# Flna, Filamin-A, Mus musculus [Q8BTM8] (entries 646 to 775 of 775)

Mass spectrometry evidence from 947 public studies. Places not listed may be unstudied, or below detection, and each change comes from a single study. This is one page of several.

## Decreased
- superior mesenteric artery of 14-week-old mice; smooth muscle-specific LRP1 knockout vs wild type: 1.6x (n=4)
- in vitro differentiated Th17 T cells from mouse; Stat3 S727 mutant vs wild type: 1.5x (n=4)

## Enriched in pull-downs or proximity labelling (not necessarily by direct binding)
- RNA-bound peptides from brain cells of 12-week-old wild-type and R6/2 Huntington's disease model mice; UV cross-linked vs non-cross-linked, wild type: 16x (n=5)
- streptavidin pull-downs of biotinylated proteins from BV-2 mouse microglia expressing TurboID alone vs streptavidin pull-downs of biotinylated proteins from untransduced BV-2 mouse microglia; TurboID-expressing cells vs untransduced cells, both with biotin and PBS: 41x (n=3)
- anti-HDAC6 pull-downs from mouse fibroblast cells; HDAC6 pull-down in wild-type vs HDAC6 knockout cells, both treated with cytochalasin D: 2.9x (n=3)
- anti-HDAC6 pull-downs from mouse fibroblast cells; HDAC6 pull-down in wild-type vs HDAC6 knockout cells, both treated with MG132: 20x (n=3)
- streptavidin pull-downs of biotinylated proteins from mouse im-PSC-C2 pancreatic fibroblasts; BirA*-palladin proximity labelling vs BirA* control: 3.5x (n=3)
- streptavidin pull-downs of biotinylated proteins from mouse im-PSC-C2 pancreatic fibroblasts; BirA*-ponsin proximity labelling vs BirA* alone: 4.6x (n=3)
- pull-downs from nucleolar fractions of livers of wild-type mice vs pull-downs from pooled nucleoplasmic and nucleolar fractions of livers of wild-type mice; BMAL1 pull-down vs IgG, nucleolar fraction at ZT20: 4x (n=4)

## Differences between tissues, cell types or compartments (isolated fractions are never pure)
- Mus musculus 4T1 cells; big EVs vs small EVs: 3.9x higher (n=3)
- extracellular vesicles from mouse 4T1 breast cancer cells; MoVes vs small EVs: 7.1x higher (n=3)
- extracellular vesicles from mouse 4T1 breast cancer cells; MoVes vs large EVs: 3.5x higher (n=3)
- Mus musculus; brain capillary fraction vs whole brain lysate: 8x higher (n=4)
- Mus musculus; isolated brain endothelial cells vs full brain tissue: 13x higher (n=4)
- Mus musculus; cerebellum vs frontal cortex: 1.8x higher (n=8)
- Mus musculus; GFP-positive interneurons vs GFP-negative cells, both from sham mice: 2x lower (n=6)
- Mus musculus; GFP-positive interneurons vs GFP-negative cells, both sham: 2.3x lower (n=6)
- Mus musculus; distal vs proximal colon epithelium: 1.7x higher (n=4)
- Mus musculus; dorsal spinal cord vs dorsal root ganglia: 2.4x lower (n=6)
- laser-capture microdissected regions of mouse small intestine; crypt region (Paneth cell-enriched) vs smooth muscle: 11x lower (n=3)
- Mus musculus; kidney vs brain: 4.1x higher (n=2)
- Mus musculus; kidney vs brain: 2.6x higher (n=2)
- Mus musculus nuclear extract; kidney vs liver, ZT4: 2.5x higher (n=3)
- Mus musculus nuclear extract; kidney vs liver, ZT7: 3.9x higher (n=3)
- Mus musculus nuclear extract; kidney vs liver, ZT10: 2.7x higher (n=3)
- Mus musculus; abscess vs cortex, 4 days post infection: 2.8x higher (n=3)
- Mus musculus; lung vs kidney: 1200x higher (n=3)
- Mus musculus membranes; lung vs liver: 440x higher (n=3)
- Mus musculus nuclear extract; lung vs liver, ZT7: 22x higher (n=3)
- Mus musculus nuclear extract; lung vs liver, ZT10: 32x higher (n=3)
- Mus musculus; mesangial cells vs endothelial cells: 12x higher (n=5)
- mouse neural stem cells; nucleus vs whole cell input: 2.2x lower (n=4)
- mouse neural stem cells; nucleus vs cytosol: 4.1x lower (n=4)
- Mus musculus; sorted mast cells vs total peritoneal exudate cells: 2.9x lower (n=6)
- Mus musculus; outer nuclear layer vs photoreceptor segments, in control mice: 3.9x higher (n=6)
- heart tissue of mice; right atrium vs right ventricle: 1.8x higher (n=3)
- Mus musculus; epithelial cell-enriched fraction vs whole jejunum tissue: 29x lower (n=9)
- Mus musculus T-cell blasts; TIS vs parental cell lysate: 6.1x higher (n=3)
- Mus musculus T-cell blasts; exosomes vs parental cell lysate: 26x higher (n=3)
- Mus musculus T-cell blasts; TIS vs parental cell lysate: 23x higher (n=3)
- Mus musculus T-cell blasts; exosomes vs parental cell lysate: 2x higher (n=3)
- soleus muscle of mice, dissected into parts; tendon vs central muscle: 4.6x higher (n=4)
- soleus muscle of mice, dissected into parts; tendon vs muscle-tendon junction: 3.2x higher (n=4)

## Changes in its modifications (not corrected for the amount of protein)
- S1010 phosphorylation (Q8BTM8): quiescent primary lung fibroblasts from mice, grown to confluence in culture; 450 mOsm/l medium vs 350 mOsm/l control, both at 37 °C: 1.7x lower (n=2)
- S1010 phosphorylation (Q8BTM8): quiescent primary lung fibroblasts from mice, grown to confluence in culture; 32 °C vs 37 °C, both in 350 mOsm/l medium: 2.1x lower (n=2)
- S1010 phosphorylation (Q8BTM8): mouse NMuMG mammary epithelial cells stably expressing the indicated construct; Fgfr2 lacking exon 18 overexpression vs GFP: 1.7x higher (n=4)
- S1010 phosphorylation (Q8BTM8): mouse NMuMG mammary epithelial cells stably expressing the indicated construct; Fgfr2 lacking exon 18 vs full-length Fgfr2: 1.6x higher (n=4)
- S1010 phosphorylation (Q8BTM8): mouse NMuMG mammary epithelial cells stably expressing the indicated construct; Fgfr2 lacking exon 18 fused to Bicc1 vs full-length Fgfr2 fused to Bicc1: 1.6x higher (n=3)
- S1055 phosphorylation (Q8BTM8): quiescent primary lung fibroblasts from mice, grown to confluence in culture; 450 mOsm/l medium vs 350 mOsm/l control, both at 37 °C: 1.8x lower (n=2)
- S1084 phosphorylation (Q8BTM8): 3T3-L1 adipocytes differentiated in culture from fibroblasts; BCNU and auranofin (2 h) vs untreated, both without insulin: 2x lower (n=4)
- S1084 phosphorylation (Q8BTM8): mouse 3T3-L1 adipocytes differentiated in culture; dexamethasone vs untreated, both insulin-stimulated: 1.9x lower (n=4)
- S1084 phosphorylation (Q8BTM8): mouse 3T3-L1 adipocytes differentiated in culture; TNF vs untreated, both insulin-stimulated: 2.5x higher (n=4)
- S1084 phosphorylation (Q8BTM8): mouse 3T3-L1 adipocytes differentiated in culture; dexamethasone vs untreated, both unstimulated: 1.9x lower (n=4)
- S1084 phosphorylation (Q8BTM8): mouse 3T3-L1 adipocytes differentiated in culture; TNF vs untreated, both unstimulated: 2.1x higher (n=4)
- S1084 phosphorylation (Q8BTM8): mouse Ba/F3 pro-B cells expressing JAK2; JAK2 V617F vs wild-type JAK2, both untreated: 1.9x higher (n=4)
- S1084 phosphorylation (Q8BTM8): mouse Ba/F3 cells expressing FLT3-ITD with the insertion in the juxtamembrane domain; quizartinib (24 h) vs untreated: 1.9x lower (n=4)
- S1084 phosphorylation (Q8BTM8): ULK1/ULK2 double knockout mouse embryonic fibroblasts; HBSS starvation (1 h) vs fed DMEM, in ULK1-re-expressing cells: 2.5x higher (n=5)
- S1084 phosphorylation (Q8BTM8): mouse embryonic stem cells (E14TG2a) differentiated towards epiblast-like cells; 6 h of epiblast-like cell induction vs untreated: 2.9x lower (n=4)
- S1084 phosphorylation (Q8BTM8): mouse embryonic stem cells grown in SILAC medium; etoposide (0.5 µM, 4 h) vs untreated: 1.7x lower (n=2)
- S1084 phosphorylation (Q8BTM8): quiescent primary lung fibroblasts from mice, grown to confluence in culture; 450 mOsm/l medium vs 350 mOsm/l control, both at 37 °C: 1.6x lower (n=2)
- S1084 phosphorylation (Q8BTM8): isogenic mouse Neuro-2a cells expressing human apoE; apoE4 vs apoE3 expression: 2.8x lower (n=3)
- S1084 phosphorylation (Q8BTM8): mouse NMuMG mammary epithelial cells stably expressing the indicated construct; full-length Fgfr2 overexpression vs GFP: 1.5x higher (n=4)
- S1084 phosphorylation (Q8BTM8): mouse NMuMG mammary epithelial cells stably expressing the indicated construct; Fgfr2 lacking exon 18 overexpression vs GFP: 2x higher (n=4)
- S1338 phosphorylation (Q8BTM8): quiescent primary lung fibroblasts from mice, grown to confluence in culture; 450 mOsm/l medium vs 350 mOsm/l control, both at 37 °C: 1.3x lower (n=2)
- S1459 phosphorylation (Q8BTM8): mouse 3T3-L1 adipocytes differentiated in culture; dexamethasone vs untreated, both insulin-stimulated: 2.1x lower (n=4)
- S1459 phosphorylation (Q8BTM8): mouse 3T3-L1 adipocytes differentiated in culture; dexamethasone vs untreated, both unstimulated: 2x lower (n=4)
- S1459 phosphorylation (Q8BTM8): ULK1/ULK2 double knockout mouse embryonic fibroblasts; HBSS starvation (1 h) vs fed DMEM, in ULK1-re-expressing cells: 2.1x higher (n=5)
- S1459 phosphorylation (Q8BTM8): mouse NMuMG mammary epithelial cells stably expressing the indicated construct; full-length Fgfr2 overexpression vs GFP: 1.6x higher (n=4)
- S1459 phosphorylation (Q8BTM8): mouse NMuMG mammary epithelial cells stably expressing the indicated construct; Fgfr2 lacking exon 18 overexpression vs GFP: 1.9x higher (n=4)
- S1533 phosphorylation (Q8BTM8): mouse NMuMG mammary epithelial cells stably expressing the indicated construct; Fgfr2 lacking exon 18 overexpression vs GFP: 3.7x higher (n=4)
- S16 phosphorylation (Q8BTM8): mouse embryonic stem cells grown in SILAC medium; etoposide (0.5 µM, 4 h) vs untreated: 2.9x lower (n=2)
- S16 phosphorylation (Q8BTM8): Erk1-knockout, Erk2-null mouse embryonic stem cells expressing analogue-sensitive Erk2 Q103A and inducible cRAF-ErT2; 1-NM-PP1 vs DMSO pretreatment, both with 4OHT induction: 1.4x lower (n=3)
- S16 phosphorylation (Q8BTM8): quiescent primary lung fibroblasts from mice, grown to confluence in culture; 32 °C vs 37 °C, both in 350 mOsm/l medium: 1.6x lower (n=2)
- S1630 phosphorylation (Q8BTM8): ULK1/ULK2 double knockout mouse embryonic fibroblasts; HBSS starvation (1 h) vs fed DMEM, in ULK1-re-expressing cells: 1.7x higher (n=5)
- S1630 phosphorylation (Q8BTM8): quiescent primary lung fibroblasts from mice, grown to confluence in culture; 450 mOsm/l medium vs 350 mOsm/l control, both at 37 °C: 1.5x lower (n=2)
- S1819 phosphorylation (Q8BTM8): quiescent primary lung fibroblasts from mice, grown to confluence in culture; 450 mOsm/l medium vs 350 mOsm/l control, both at 37 °C: 1.3x lower (n=2)
- S1946 phosphorylation (Q8BTM8): quiescent primary lung fibroblasts from mice, grown to confluence in culture; 450 mOsm/l medium vs 350 mOsm/l control, both at 37 °C: 1.6x lower (n=2)
- S1946 phosphorylation (Q8BTM8): quiescent primary lung fibroblasts from mice, grown to confluence in culture; 32 °C vs 37 °C, both in 350 mOsm/l medium: 1.6x lower (n=2)
- S1976 phosphorylation (Q8BTM8): quiescent primary lung fibroblasts from mice, grown to confluence in culture; 32 °C vs 37 °C, both in 350 mOsm/l medium: 1.4x lower (n=2)
- S20 phosphorylation (Q8BTM8): quiescent primary lung fibroblasts from mice, grown to confluence in culture; 32 °C vs 37 °C, both in 350 mOsm/l medium: 2.4x lower (n=2)
- S2083 phosphorylation (Q8BTM8): ULK1/ULK2 double knockout mouse embryonic fibroblasts; human ULK1 re-expression vs vector control, both starved in HBSS: 7.2x higher (n=5)
- S2128 phosphorylation (Q8BTM8): ULK1/ULK2 double knockout mouse embryonic fibroblasts; HBSS starvation (1 h) vs fed DMEM, in ULK1-re-expressing cells: 2.1x higher (n=5)
- S2128 phosphorylation (Q8BTM8): mouse NMuMG mammary epithelial cells stably expressing the indicated construct; Fgfr2 lacking exon 18 fused to Bicc1 vs full-length Fgfr2 fused to Bicc1: 1.6x lower (n=3)
- S2152 phosphorylation (Q8BTM8): mouse Ba/F3 pro-B cells expressing JAK2 V617F; Ybx1 shRNA knockdown vs non-targeting shRNA: 1.6x higher (n=4)
- S2152 phosphorylation (Q8BTM8): quiescent primary lung fibroblasts from mice, grown to confluence in culture; 450 mOsm/l medium vs 350 mOsm/l control, both at 37 °C: 1.6x higher (n=2)
- S2152 phosphorylation (Q8BTM8): mouse NMuMG mammary epithelial cells stably expressing the indicated construct; Fgfr2 lacking exon 18 overexpression vs GFP: 2.1x higher (n=4)
- S2158 phosphorylation (Q8BTM8): quiescent primary lung fibroblasts from mice, grown to confluence in culture; 32 °C vs 37 °C, both in 350 mOsm/l medium: 1.4x higher (n=2)
- S2180 phosphorylation (Q8BTM8): mouse 3T3-L1 adipocytes differentiated in culture; dexamethasone vs untreated, both insulin-stimulated: 2.5x lower (n=4)
- S2180 phosphorylation (Q8BTM8): mouse 3T3-L1 adipocytes differentiated in culture; dexamethasone vs untreated, both unstimulated: 2.2x lower (n=4)
- S2180 phosphorylation (Q8BTM8): mouse Ba/F3 pro-B cells expressing JAK2 V617F; Ybx1 shRNA knockdown vs non-targeting shRNA: 1.9x lower (n=4)
- S2180 phosphorylation (Q8BTM8): quiescent primary lung fibroblasts from mice, grown to confluence in culture; 450 mOsm/l medium vs 350 mOsm/l control, both at 37 °C: 1.4x lower (n=2)
- S2284 phosphorylation (Q8BTM8): ULK1/ULK2 double knockout mouse embryonic fibroblasts; HBSS starvation (1 h) vs fed DMEM, in ULK1-re-expressing cells: 2x higher (n=5)
- S2319 and/or S2327 phosphorylation (Q8BTM8): quiescent primary lung fibroblasts from mice, grown to confluence in culture; 450 mOsm/l medium vs 350 mOsm/l control, both at 37 °C: 1.5x lower (n=2)
- S2327 phosphorylation (Q8BTM8): mouse 3T3-L1 adipocytes differentiated in culture; dexamethasone vs untreated, both insulin-stimulated: 1.9x lower (n=4)
- S2327 phosphorylation (Q8BTM8): mouse 3T3-L1 adipocytes differentiated in culture; dexamethasone vs untreated, both unstimulated: 2.3x lower (n=4)
- S2327 phosphorylation (Q8BTM8): mouse Ba/F3 cells expressing FLT3-ITD with the insertion in the juxtamembrane domain; quizartinib (24 h) vs untreated: 1.9x lower (n=4)
- S2327 phosphorylation (Q8BTM8): mouse NMuMG mammary epithelial cells stably expressing the indicated construct; Fgfr2 lacking exon 18 overexpression vs GFP: 1.8x higher (n=4)
- S2329 phosphorylation (Q8BTM8): mouse mammary tumour cells with a conditional p38a (Mapk14) allele, SILAC-labelled cultures, phosphopeptide-enriched; p38a deletion (4-hydroxytamoxifen) vs ethanol vehicle: 1.8x higher (n=7)
- S2338 phosphorylation (Q8BTM8): ULK1/ULK2 double knockout mouse embryonic fibroblasts; HBSS starvation (1 h) vs fed DMEM, in ULK1-re-expressing cells: 1.6x higher (n=5)
- S2338 phosphorylation (Q8BTM8): ULK1/ULK2 double knockout mouse embryonic fibroblasts; human ULK1 re-expression vs vector control, both starved in HBSS: 20x higher (n=5)
- S2343 phosphorylation (Q8BTM8): ULK1/ULK2 double knockout mouse embryonic fibroblasts; human ULK1 re-expression vs vector control, both starved in HBSS: 8.1x higher (n=5)
- S2510 phosphorylation (Q8BTM8): ULK1/ULK2 double knockout mouse embryonic fibroblasts; HBSS starvation (1 h) vs fed DMEM, in ULK1-re-expressing cells: 1.9x higher (n=5)
- S2526 phosphorylation (Q8BTM8): mouse NMuMG mammary epithelial cells stably expressing the indicated construct; full-length Fgfr2 overexpression vs GFP: quantified only in Fgfr2-FL (n=4)
- S860 phosphorylation (Q8BTM8): ULK1/ULK2 double knockout mouse embryonic fibroblasts; HBSS starvation (1 h) vs fed DMEM, in ULK1-re-expressing cells: 2x higher (n=5)
- S966 phosphorylation (Q8BTM8): mouse NMuMG mammary epithelial cells stably expressing the indicated construct; Fgfr2 lacking exon 18 overexpression vs GFP: quantified only in GFP control (n=4)
- S968 phosphorylation (Q8BTM8): ULK1/ULK2 double knockout mouse embryonic fibroblasts; human ULK1 re-expression vs vector control, both starved in HBSS: 2.9x higher (n=5)
- S968 phosphorylation (Q8BTM8): Erk1-knockout, Erk2-null mouse embryonic stem cells expressing analogue-sensitive Erk2 Q103A and inducible cRAF-ErT2; 4OHT induction of cRAF-ErT2 (2 h) vs non-induced, both with DMSO: 4x higher (n=3)
- S968 phosphorylation (Q8BTM8): Erk1-knockout, Erk2-null mouse embryonic stem cells expressing analogue-sensitive Erk2 Q103A and inducible cRAF-ErT2; 1-NM-PP1 vs DMSO pretreatment, both with 4OHT induction: 2x lower (n=3)
- S968 phosphorylation (Q8BTM8): mouse NIH3T3 cell clones stably expressing human Erk1; day 3 vs day 1 after plating, Erk1 R84H: 2.3x higher (n=3)
- S968 phosphorylation (Q8BTM8): mouse NMuMG mammary epithelial cells stably expressing the indicated construct; full-length Fgfr2 overexpression vs GFP: 2.1x higher (n=4)
- S968 phosphorylation (Q8BTM8): mouse NMuMG mammary epithelial cells stably expressing the indicated construct; Fgfr2 lacking exon 18 overexpression vs GFP: 4.5x higher (n=4)
- S968 phosphorylation (Q8BTM8): mouse NMuMG mammary epithelial cells stably expressing the indicated construct; Fgfr2 lacking exon 18 vs full-length Fgfr2: 2.2x higher (n=4)
- S977 phosphorylation (Q8BTM8): ULK1/ULK2 double knockout mouse embryonic fibroblasts; human ULK1 re-expression vs vector control, both starved in HBSS: 2.2x higher (n=5)
- T1750 phosphorylation (Q8BTM8): 3T3-L1 adipocytes differentiated in culture from fibroblasts; BCNU and auranofin (2 h) vs untreated, both without insulin: 6.4x higher (n=4)
- T1750 phosphorylation (Q8BTM8): 3T3-L1 adipocytes differentiated in culture from fibroblasts; BCNU and auranofin (2 h) vs untreated, both stimulated with insulin: 4.2x higher (n=4)
- T1750 phosphorylation (Q8BTM8): 3T3-L1 adipocytes differentiated in culture from fibroblasts; insulin stimulation vs no insulin, both untreated: 3.1x higher (n=4)
- T1750 phosphorylation (Q8BTM8): mouse 3T3-L1 adipocytes differentiated in culture; insulin (100 nM, 10 min) vs no insulin, in control cells: 2.6x higher (n=6)
- T1750 phosphorylation (Q8BTM8): ULK1/ULK2 double knockout mouse embryonic fibroblasts; HBSS starvation (1 h) vs fed DMEM, in ULK1-re-expressing cells: 2.3x lower (n=5)
- T1750 phosphorylation (Q8BTM8): mouse embryonic stem cells grown in SILAC medium; etoposide (0.5 µM, 4 h) vs untreated: 4.1x lower (n=2)
- T1750 phosphorylation (Q8BTM8): Erk1-knockout, Erk2-null mouse embryonic stem cells expressing analogue-sensitive Erk2 Q103A and inducible cRAF-ErT2; 4OHT induction of cRAF-ErT2 (2 h) vs non-induced, both with DMSO: 2.3x higher (n=3)
- T1750 phosphorylation (Q8BTM8): Erk1-knockout, Erk2-null mouse embryonic stem cells expressing analogue-sensitive Erk2 Q103A and inducible cRAF-ErT2; 1-NM-PP1 vs DMSO pretreatment, both with 4OHT induction: 2x lower (n=3)
- T2179 phosphorylation (Q8BTM8): quiescent primary lung fibroblasts from mice, grown to confluence in culture; 450 mOsm/l medium vs 350 mOsm/l control, both at 37 °C: 1.4x lower (n=2)
- T2336 phosphorylation (Q8BTM8): mouse NIH3T3 cell clones stably expressing human Erk1; day 3 vs day 1 after plating, wild-type Erk1: 2.2x lower (n=3)
- T2599 phosphorylation (Q8BTM8): mouse 3T3-L1 adipocytes differentiated in culture; dexamethasone vs untreated, both unstimulated: 2.2x higher (n=4)
- T2599 phosphorylation (Q8BTM8): ULK1/ULK2 double knockout mouse embryonic fibroblasts; HBSS starvation (1 h) vs fed DMEM, in ULK1-re-expressing cells: 1.5x higher (n=5)
- T2599 phosphorylation (Q8BTM8): mouse NMuMG mammary epithelial cells stably expressing the indicated construct; full-length Fgfr2 overexpression vs GFP: 1.6x higher (n=4)
- T2599 phosphorylation (Q8BTM8): mouse NMuMG mammary epithelial cells stably expressing the indicated construct; Fgfr2 lacking exon 18 overexpression vs GFP: 2.6x higher (n=4)
- Y1308 phosphotyrosine (Q8BTM8): mouse NMuMG mammary epithelial cells stably expressing the indicated construct; Fgfr2 lacking exon 18 vs full-length Fgfr2: 2.3x higher (n=3)
- Y731 phosphotyrosine (Q8BTM8): mouse NMuMG mammary epithelial cells stably expressing the indicated construct; Fgfr2 lacking exon 18 vs full-length Fgfr2: 2.3x lower (n=3)
- Y775 phosphotyrosine (Q8BTM8): mouse NMuMG mammary epithelial cells stably expressing the indicated construct; Fgfr2 lacking exon 18 vs full-length Fgfr2: 2.6x lower (n=3)